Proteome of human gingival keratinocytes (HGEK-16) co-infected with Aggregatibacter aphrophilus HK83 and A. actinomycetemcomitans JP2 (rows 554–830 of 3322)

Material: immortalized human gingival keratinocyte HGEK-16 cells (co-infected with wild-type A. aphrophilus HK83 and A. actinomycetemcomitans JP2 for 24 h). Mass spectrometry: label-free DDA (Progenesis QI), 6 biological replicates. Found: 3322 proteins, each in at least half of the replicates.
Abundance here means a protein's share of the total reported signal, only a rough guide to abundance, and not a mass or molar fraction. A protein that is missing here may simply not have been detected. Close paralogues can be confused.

554. TAGLN – Transgelin [Q01995]  0.026%
555. TMOD3 – Tropomodulin-3 [Q9NYL9]  0.026%
556. DDX17 – Probable ATP-dependent RNA helicase DDX17 [Q92841]  0.026%
557. DCD – Dermcidin [P81605]  0.026%
558. SH3GL1 – Endophilin-A2 [Q99961]  0.025%
559. THBS1 – Thrombospondin-1 [P07996]  0.025%
560. TBCA – Tubulin-specific chaperone A [O75347]  0.025%
561. ALYREF – THO complex subunit 4 [Q86V81]  0.025%
562. DLST – Dihydrolipoyllysine-residue succinyltransferase component of 2-oxoglutarate dehydrogenase complex, mitochondrial [P36957]  0.025%
563. RAB11B – Ras-related protein Rab-11B [Q15907]  0.025%
564. TMED10 – Transmembrane emp24 domain-containing protein 10 [P49755]  0.025%
565. VPS35 – Vacuolar protein sorting-associated protein 35 [Q96QK1]  0.025%
566. PRDX2 – Peroxiredoxin-2 [P32119]  0.025%
567. ISG15 – Ubiquitin-like protein ISG15 [P05161]  0.025%
568. API5 – Apoptosis inhibitor 5 [Q9BZZ5]  0.025%
569. KRT6B – Keratin, type II cytoskeletal 6B [P04259]  0.025%
570. RAB14 – Ras-related protein Rab-14 [P61106]  0.025%
571. PKP3 – Plakophilin-3 [Q9Y446]  0.025%
572. HMGCS1 – Hydroxymethylglutaryl-CoA synthase, cytoplasmic [Q01581]  0.025%
573. DDX6 – Probable ATP-dependent RNA helicase DDX6 [P26196]  0.025%
574. STOM – Stomatin [P27105]  0.025%
575. PSMA6 – Proteasome subunit alpha type-6 [P60900]  0.025%
576. CAPN1 – Calpain-1 catalytic subunit [P07384]  0.025%
577. ETFB – Electron transfer flavoprotein subunit beta [P38117]  0.025%
578. SNRPC – U1 small nuclear ribonucleoprotein C [P09234]  0.025%
579. ATP5PB – ATP synthase peripheral stalk subunit b, mitochondrial [P24539]  0.024%
580. EPRS1 – Bifunctional glutamate/proline--tRNA ligase [P07814]  0.024%
581. ACSL3 – Fatty acid CoA ligase Acsl3 [O95573]  0.024%
582. HNRNPA1L3 – Heterogeneous nuclear ribonucleoprotein A1-like 3 [A0A2R8Y4L2]  0.024%
583. EIF3L – Eukaryotic translation initiation factor 3 subunit L [Q9Y262]  0.024%
584. LGALS7 – Galectin-7 [P47929]  0.024%
585. DARS1 – Aspartate--tRNA ligase, cytoplasmic [P14868]  0.024%
586. IPO5 – Importin-5 [O00410]  0.024%
587. UBE2D2/UBE2D1 – Ubiquitin-conjugating enzyme E2 D2 [P62837]  0.024%
588. HARS1 – Histidine--tRNA ligase, cytoplasmic [P12081]  0.024%
589. GLOD4 – Glyoxalase domain-containing protein 4 [F6TLX2]  0.024%
590. PRDX4 – Peroxiredoxin-4 [Q13162]  0.024%
591. ADH5 – Alcohol dehydrogenase class-3 [P11766]  0.024%
592. SF3A3 – Splicing factor 3A subunit 3 [Q12874]  0.024%
593. DYNLL1 – Dynein light chain 1, cytoplasmic [P63167]  0.024%
594. MCM5 – DNA replication licensing factor MCM5 [P33992]  0.024%
595. PPP2CB – Serine/threonine-protein phosphatase 2A catalytic subunit beta isoform [P62714]  0.024%
596. TUBB2A – Tubulin beta-2A chain [Q13885]  0.024%
597. G6PD – Glucose-6-phosphate 1-dehydrogenase [P11413]  0.024%
598. ERP44 – Endoplasmic reticulum resident protein 44 [Q9BS26]  0.024%
599. NUCB1 – Nucleobindin-1 [Q02818]  0.024%
600. PSMB6 – Proteasome subunit beta type-6 [P28072]  0.023%
601. EWSR1 – RNA-binding protein EWS [Q01844]  0.023%
602. COX4I1 – Cytochrome c oxidase subunit 4 isoform 1, mitochondrial [P13073]  0.023%
603. RPL18A – Large ribosomal subunit protein eL20 [Q02543]  0.023%
604. PRKDC – DNA-dependent protein kinase catalytic subunit [P78527]  0.023%
605. GNB2 – Guanine nucleotide-binding protein G(I)/G(S)/G(T) subunit beta-2 [P62879]  0.023%
606. DNAJC9 – DnaJ homolog subfamily C member 9 [Q8WXX5]  0.023%
607. CTNND1 – Catenin delta-1 [O60716]  0.023%
608. RPN2 – Dolichyl-diphosphooligosaccharide--protein glycosyltransferase subunit 2 [P04844]  0.023%
609. RPA3 – Replication protein A 14 kDa subunit [P35244]  0.023%
610. RPRD1B – Regulation of nuclear pre-mRNA domain-containing protein 1B [Q9NQG5]  0.023%
611. MYOF – Myoferlin [Q9NZM1]  0.023%
612. DDX1 – ATP-dependent RNA helicase DDX1 [Q92499]  0.023%
613. COPB1 – Coatomer subunit beta [P53618]  0.023%
614. SEPTIN9 – Septin-9 [Q9UHD8]  0.023%
615. ALCAM – CD166 antigen [Q13740]  0.023%
616. KHDRBS1 – KH domain-containing, RNA-binding, signal transduction-associated protein 1 [Q07666]  0.023%
617. CDV3 – Protein CDV3 homolog [Q9UKY7]  0.023%
618. ADIRF – Adipogenesis regulatory factor [Q15847]  0.023%
619. IDH1 – Isocitrate dehydrogenase [NADP] cytoplasmic [O75874]  0.023%
620. SUGT1 – Protein SGT1 homolog [Q9Y2Z0]  0.023%
621. PAFAH1B2 – Platelet-activating factor acetylhydrolase IB subunit alpha2 [P68402]  0.023%
622. CD63 – CD63 antigen [P08962]  0.023%
623. UBAP2L – Ubiquitin-associated protein 2-like [Q14157]  0.023%
624. DYNC1H1 – Cytoplasmic dynein 1 heavy chain 1 [Q14204]  0.023%
625. BOLA2 – BolA-like protein 2 [Q9H3K6]  0.023%
626. SNX29 – Sorting nexin-29 [Q8TEQ0]  0.022%
627. PFDN5 – Prefoldin subunit 5 [Q99471]  0.022%
628. SNU13 – NHP2-like protein 1 [P55769]  0.022%
629. PFDN6 – Prefoldin subunit 6 [O15212]  0.022%
630. NUDC – Nuclear migration protein nudC [Q9Y266]  0.022%
631. PSMA3 – Proteasome subunit alpha type-3 [P25788]  0.022%
632. EIF3I – Eukaryotic translation initiation factor 3 subunit I [Q13347]  0.022%
633. CBX5 – Chromobox protein homolog 5 [P45973]  0.022%
634. ATP5F1C – ATP synthase F(1) complex subunit gamma, mitochondrial [P36542]  0.022%
635. SF3A1 – Splicing factor 3A subunit 1 [Q15459]  0.022%
636. FEN1 – Flap endonuclease 1 [P39748]  0.022%
637. VARS1 – Valine--tRNA ligase [P26640]  0.022%
638. ACTR3 – Actin-related protein 3 [P61158]  0.022%
639. BCL2L13 – Bcl-2-like protein 13 [Q9BXK5]  0.022%
640. dnaK – Chaperone protein DnaK [X2JQJ5] from Aggregatibacter actinomycetemcomitans  0.022%
641. PAFAH1B1 – Platelet-activating factor acetylhydrolase IB subunit beta [P43034]  0.022%
642. ATIC – Bifunctional purine biosynthesis protein ATIC [P31939]  0.022%
643. ETF1 – Eukaryotic peptide chain release factor subunit 1 [P62495]  0.022%
644. COPA – Coatomer subunit alpha [P53621]  0.022%
645. CSNK2A1 – Casein kinase II subunit alpha [P68400]  0.022%
646. DYNLRB1 – Dynein light chain roadblock-type 1 [Q9NP97]  0.021%
647. USP5 – Ubiquitin carboxyl-terminal hydrolase 5 [P45974]  0.021%
648. ECI2 – Enoyl-CoA delta isomerase 2 [O75521]  0.021%
649. GPD2 – Glycerol-3-phosphate dehydrogenase, mitochondrial [P43304]  0.021%
650. ALDH7A1 – Alpha-aminoadipic semialdehyde dehydrogenase [P49419]  0.021%
651. RBM4 – RNA-binding protein 4 [Q9BWF3]  0.021%
652. DLD – Dihydrolipoyl dehydrogenase, mitochondrial [P09622]  0.021%
653. CAND1 – Cullin-associated NEDD8-dissociated protein 1 [Q86VP6]  0.021%
654. CORO1C – Coronin-1C [Q9ULV4]  0.021%
655. LARS1 – Leucine--tRNA ligase, cytoplasmic [Q9P2J5]  0.021%
656. PSMB2 – Proteasome subunit beta type-2 [P49721]  0.021%
657. FDFT1 – Squalene synthase [P37268]  0.021%
658. COPS8 – COP9 signalosome complex subunit 8 [Q99627]  0.021%
659. SLC25A24 – Mitochondrial adenyl nucleotide antiporter SLC25A24 [Q6NUK1]  0.021%
660. LMAN2 – Vesicular integral-membrane protein VIP36 [Q12907]  0.021%
661. UQCRC2 – Cytochrome b-c1 complex subunit 2, mitochondrial [P22695]  0.021%
662. APRT – Adenine phosphoribosyltransferase [P07741]  0.021%
663. PDLIM5 – PDZ and LIM domain protein 5 [Q96HC4]  0.021%
664. STX7 – Syntaxin-7 [O15400]  0.021%
665. SGTA – Small glutamine-rich tetratricopeptide repeat-containing protein alpha [O43765]  0.021%
666. SUPT16H – FACT complex subunit SPT16 [Q9Y5B9]  0.021%
667. SRSF6 – Serine/arginine-rich splicing factor 6 [Q13247]  0.021%
668. PSMC5 – 26S proteasome regulatory subunit 8 [P62195]  0.021%
669. ACP1 – Low molecular weight phosphotyrosine protein phosphatase [P24666]  0.021%
670. CSDE1 – Cold shock domain-containing protein E1 [O75534]  0.021%
671. F8W031 – DUF3456 domain-containing protein  0.021%
672. AARS1 – Alanine--tRNA ligase, cytoplasmic [P49588]  0.021%
673. RPL28 – Large ribosomal subunit protein eL28 [P46779]  0.021%
674. LAMP2 – Lysosome-associated membrane glycoprotein 2 [P13473]  0.02%
675. NSUN2 – RNA cytosine C(5)-methyltransferase NSUN2 [Q08J23]  0.02%
676. PSMD3 – 26S proteasome non-ATPase regulatory subunit 3 [O43242]  0.02%
677. SNRPA1 – U2 small nuclear ribonucleoprotein A' [P09661]  0.02%
678. CAD – Multifunctional protein CAD [P27708]  0.02%
679. LONP1 – Lon protease homolog, mitochondrial [P36776]  0.02%
680. WARS1 – Tryptophan--tRNA ligase, cytoplasmic [P23381]  0.02%
681. TRAP1 – Heat shock protein 75 kDa, mitochondrial [Q12931]  0.02%
682. ATP5MG – ATP synthase F(0) complex subunit g, mitochondrial [O75964]  0.02%
683. RUVBL2 – RuvB-like 2 [Q9Y230]  0.02%
684. FKBP2 – Peptidyl-prolyl cis-trans isomerase FKBP2 [P26885]  0.02%
685. ACAT1/CCDC87 – Acetyl-CoA acetyltransferase, mitochondrial [P24752]  0.02%
686. SND1/UBR4 – Staphylococcal nuclease domain-containing protein 1 [Q7KZF4]  0.02%
687. TAX1BP3 – Tax1-binding protein 3 [O14907]  0.02%
688. RCC1 – Regulator of chromosome condensation [P18754]  0.02%
689. ARPC5L – Actin-related protein 2/3 complex subunit 5-like protein [Q9BPX5]  0.02%
690. NAXE – NAD(P)H-hydrate epimerase [Q8NCW5]  0.02%
691. SLC25A1 – Tricarboxylate transport protein, mitochondrial [P53007]  0.02%
692. RUVBL1 – RuvB-like 1 [Q9Y265]  0.02%
693. GARS1 – Glycine--tRNA ligase [P41250]  0.02%
694. RTCB – RNA-splicing ligase RtcB homolog [Q9Y3I0]  0.02%
695. TOP1 – DNA topoisomerase 1 [P11387]  0.02%
696. ANXA7 – Annexin A7 [P20073]  0.02%
697. PUF60 – Poly(U)-binding-splicing factor PUF60 [Q9UHX1]  0.019%
698. PYGL – Glycogen phosphorylase, liver form [P06737]  0.019%
699. DYNC1I2 – Cytoplasmic dynein 1 intermediate chain 2 [Q13409]  0.019%
700. NEDD8-MDP1 – NEDD8-MDP1 readthrough [S4R3E9]  0.019%
701. VPS4B – Vacuolar protein sorting-associated protein 4B [O75351]  0.019%
702. RAB5C – Ras-related protein Rab-5C [P51148]  0.019%
703. TMED2 – Transmembrane emp24 domain-containing protein 2 [Q15363]  0.019%
704. RPL22 – Large ribosomal subunit protein eL22 [P35268]  0.019%
705. SRI – Sorcin [P30626]  0.019%
706. ARHGAP1 – Rho GTPase-activating protein 1 [Q07960]  0.019%
707. CYC1 – Cytochrome c1, heme protein, mitochondrial [P08574]  0.019%
708. SCP2 – Non-specific lipid-transfer protein [NLTP_HUMAN]  0.019%
709. DPP3 – Dipeptidyl peptidase 3 [Q9NY33]  0.019%
710. UFM1 – Ubiquitin-fold modifier 1 [P61960]  0.019%
711. DPYSL2 – Dihydropyrimidinase-related protein 2 [Q16555]  0.019%
712. AKR1C3 – Aldo-keto reductase family 1 member C3 [P42330]  0.019%
713. LTA4H – Leukotriene A-4 hydrolase [P09960]  0.019%
714. UBQLN1 – Ubiquilin-1 [Q9UMX0]  0.019%
715. BLVRB – Flavin reductase (NADPH) [P30043]  0.019%
716. SF3B3 – Splicing factor 3B subunit 3 [Q15393]  0.019%
717. COLGALT1 – Procollagen galactosyltransferase 1 [Q8NBJ5]  0.019%
718. SEC61B – Protein transport protein Sec61 subunit beta [P60468]  0.019%
719. DDOST – Dolichyl-diphosphooligosaccharide--protein glycosyltransferase 48 kDa subunit [P39656]  0.019%
720. IMUP – Immortalization up-regulated protein [Q9GZP8]  0.019%
721. GSPT1 – Eukaryotic peptide chain release factor GTP-binding subunit ERF3A [H3BR35]  0.019%
722. TARDBP – TAR DNA-binding protein 43 [Q13148]  0.019%
723. EHD1 – EH domain-containing protein 1 [Q9H4M9]  0.019%
724. EIF3D – Eukaryotic translation initiation factor 3 subunit D [O15371]  0.019%
725. ANXA8L1 – Annexin A8-like protein 1 [Q5VT79]  0.019%
726. TTLL12 – Tubulin--tyrosine ligase-like protein 12 [Q14166]  0.019%
727. PYGB – Glycogen phosphorylase, brain form [P11216]  0.019%
728. PITPNB – Phosphatidylinositol transfer protein beta isoform [P48739]  0.019%
729. NARS1 – Asparagine--tRNA ligase, cytoplasmic [O43776]  0.019%
730. PNP – Purine nucleoside phosphorylase [P00491]  0.019%
731. RAB1B – Ras-related protein Rab-1B [Q9H0U4]  0.019%
732. UQCRFS1 – Cytochrome b-c1 complex subunit Rieske, mitochondrial [P47985]  0.019%
733. TFRC – Transferrin receptor protein 1 [P02786]  0.019%
734. IDI1 – Isopentenyl-diphosphate Delta-isomerase 1 [Q13907]  0.019%
735. ACO2 – Aconitate hydratase, mitochondrial [Q99798]  0.018%
736. PABPC4 – Polyadenylate-binding protein 4 [Q13310]  0.018%
737. VAMP8 – Vesicle-associated membrane protein 8 [Q9BV40]  0.018%
738. MAVS – Mitochondrial antiviral-signaling protein [Q7Z434]  0.018%
739. MYCBP – c-Myc-binding protein [Q99417]  0.018%
740. HM13 – Signal peptide peptidase [Q8TCT9]  0.018%
741. NAPA – Alpha-soluble NSF attachment protein [P54920]  0.018%
742. PSMD1 – 26S proteasome non-ATPase regulatory subunit 1 [Q99460]  0.018%
743. DNAJA2 – DnaJ homolog subfamily A member 2 [O60884]  0.018%
744. DNAJA1 – DnaJ homolog subfamily A member 1 [P31689]  0.018%
745. PSME3 – Proteasome activator complex subunit 3 [P61289]  0.018%
746. SARNP – SAP domain-containing ribonucleoprotein [F8VZQ9]  0.018%
747. CDK1 – Cyclin-dependent kinase 1 [P06493]  0.018%
748. rpsQ – 30S ribosomal protein S17 [A0A0K1N214] from Aggregatibacter aphrophilus  0.018%
749. PSME2 – Proteasome activator complex subunit 2 [Q9UL46]  0.018%
750. CSTF2 – Cleavage stimulation factor subunit 2 [P33240]  0.018%
751. SRSF11 – Serine/arginine-rich splicing factor 11 [Q05519]  0.018%
752. TSN – Translin [Q15631]  0.018%
753. ESYT1 – Extended synaptotagmin-1 [Q9BSJ8]  0.018%
754. GOT1 – Aspartate aminotransferase, cytoplasmic [P17174]  0.018%
755. TLN1 – Talin-1 [Q9Y490]  0.018%
756. CTNNB1 – Catenin beta-1 [P35222]  0.018%
757. EGFR – Epidermal growth factor receptor [P00533]  0.018%
758. OAT – Ornithine aminotransferase, mitochondrial [P04181]  0.018%
759. VBP1 – Prefoldin subunit 3 [P61758]  0.018%
760. DNAJB1 – DnaJ homolog subfamily B member 1 [P25685]  0.018%
761. CSRP1 – Cysteine and glycine-rich protein 1 [P21291]  0.018%
762. EIF3E – Eukaryotic translation initiation factor 3 subunit E [P60228]  0.018%
763. USP14 – Ubiquitin carboxyl-terminal hydrolase 14 [P54578]  0.018%
764. RPL29 – Large ribosomal subunit protein eL29 [P47914]  0.018%
765. TXNL1 – Thioredoxin-like protein 1 [O43396]  0.018%
766. PXN – Paxillin [P49023]  0.017%
767. SHMT2 – Serine hydroxymethyltransferase, mitochondrial [P34897]  0.017%
768. groEL – 60 kDa chaperonin [A0A142G0I0] from Aggregatibacter actinomycetemcomitans  0.017%
769. YAP1 – Transcriptional coactivator YAP1 [P46937]  0.017%
770. NPM3 – Nucleoplasmin-3 [O75607]  0.017%
771. SARG – Specifically androgen-regulated gene protein [Q9BW04]  0.017%
772. PDCD6IP – Programmed cell death 6-interacting protein [Q8WUM4]  0.017%
773. HADH – Hydroxyacyl-coenzyme A dehydrogenase, mitochondrial [Q16836]  0.017%
774. UCHL1 – Ubiquitin carboxyl-terminal hydrolase isozyme L1 [P09936]  0.017%
775. XPO1 – Exportin-1 [O14980]  0.017%
776. PSMD11 – 26S proteasome non-ATPase regulatory subunit 11 [O00231]  0.017%
777. DHCR7 – 7-dehydrocholesterol reductase [Q9UBM7]  0.017%
778. SLC1A5 – Neutral amino acid transporter B(0) [Q15758]  0.017%
779. PPP3R1/PPP3R2 – Calcineurin subunit B type 1 [P63098]  0.017%
780. groES – 10 kDa chaperonin [A0A142G0I1] from Aggregatibacter actinomycetemcomitans  0.017%
781. TECR – Very-long-chain enoyl-CoA reductase [Q9NZ01]  0.017%
782. SDHA – Succinate dehydrogenase [ubiquinone] flavoprotein subunit, mitochondrial [P31040]  0.017%
783. STAM – Signal transducing adapter molecule 1 [Q92783]  0.017%
784. PPP2R2A – Serine/threonine-protein phosphatase 2A 55 kDa regulatory subunit B alpha isoform [P63151]  0.017%
785. NANS – N-acetylneuraminate-9-phosphate synthase [Q9NR45]  0.017%
786. PTRHD1 – Putative peptidyl-tRNA hydrolase PTRHD1 [Q6GMV3]  0.017%
787. LDLR – Low-density lipoprotein receptor [P01130]  0.017%
788. SNRPD3 – Small nuclear ribonucleoprotein Sm D3 [P62318]  0.017%
789. PARP1 – Poly [ADP-ribose] polymerase 1 [P09874]  0.017%
790. NAMPT – Nicotinamide phosphoribosyltransferase [P43490]  0.017%
791. LAP3 – Cytosol aminopeptidase [P28838]  0.017%
792. SYPL1 – Synaptophysin-like protein 1 [Q16563]  0.017%
793. EIF3F – Eukaryotic translation initiation factor 3 subunit F [O00303]  0.017%
794. KPNA2 – Importin subunit alpha-1 [P52292]  0.017%
795. TIMM9 – Mitochondrial import inner membrane translocase subunit Tim9 [Q9Y5J7]  0.017%
796. NPC2 – NPC intracellular cholesterol transporter 2 [P61916]  0.017%
797. GCSH – Glycine cleavage system H protein, mitochondrial [P23434]  0.017%
798. ANP32B – Acidic leucine-rich nuclear phosphoprotein 32 family member B [Q92688]  0.016%
799. TMPO – Lamina-associated polypeptide 2, isoforms beta/gamma [P42167]  0.016%
800. SSBP1 – Single-stranded DNA-binding protein, mitochondrial [Q04837]  0.016%
801. STT3A – Dolichyl-diphosphooligosaccharide--protein glycosyltransferase subunit STT3A [P46977]  0.016%
802. PBDC1 – Protein PBDC1 [Q9BVG4]  0.016%
803. SF3B1 – Splicing factor 3B subunit 1 [O75533]  0.016%
804. ACOT7 – Cytosolic acyl coenzyme A thioester hydrolase [O00154]  0.016%
805. PTGES – Prostaglandin E synthase [O14684]  0.016%
806. FUBP3 – Far upstream element-binding protein 3 [Q96I24]  0.016%
807. MARS1 – Methionine--tRNA ligase, cytoplasmic [P56192]  0.016%
808. SORD – Sorbitol dehydrogenase [Q00796]  0.016%
809. ANXA6 – Annexin A6 [P08133]  0.016%
810. TOM1 – Target of Myb1 membrane trafficking protein [O60784]  0.016%
811. RAE1 – mRNA export factor RAE1 [P78406]  0.016%
812. ECI1 – Enoyl-CoA delta isomerase 1, mitochondrial [P42126]  0.016%
813. BCCIP – BRCA2 and CDKN1A-interacting protein [Q9P287]  0.016%
814. FKBP5 – Peptidyl-prolyl cis-trans isomerase FKBP5 [Q13451]  0.016%
815. FARSB – Phenylalanine--tRNA ligase beta subunit [Q9NSD9]  0.016%
816. ANXA11 – Annexin A11 [P50995]  0.016%
817. IARS1 – Isoleucine--tRNA ligase, cytoplasmic [P41252]  0.016%
818. CYB5R3 – NADH-cytochrome b5 reductase 3 [P00387]  0.016%
819. UGP2 – UTP--glucose-1-phosphate uridylyltransferase [Q16851]  0.016%
820. CMPK1 – UMP-CMP kinase [P30085]  0.016%
821. ARPC1B – Actin-related protein 2/3 complex subunit 1B [O15143]  0.016%
822. SPCS1 – Signal peptidase complex subunit 1 [Q9Y6A9]  0.016%
823. IGF2BP3 – Insulin-like growth factor 2 mRNA-binding protein 3 [O00425]  0.016%
824. PRMT1/PRMT8 – Protein arginine N-methyltransferase 1 [Q99873]  0.016%
825. LRPPRC – Leucine-rich PPR motif-containing protein, mitochondrial [P42704]  0.016%
826. G3BP2 – Ras GTPase-activating protein-binding protein 2 [Q9UN86]  0.016%
827. RBMX – RNA-binding motif protein, X chromosome [P38159]  0.016%
828. LAMTOR5 – Ragulator complex protein LAMTOR5 [O43504]  0.015%
829. PSMD12 – 26S proteasome non-ATPase regulatory subunit 12 [O00232]  0.015%
830. NOP58 – Nucleolar protein 58 [Q9Y2X3]  0.015%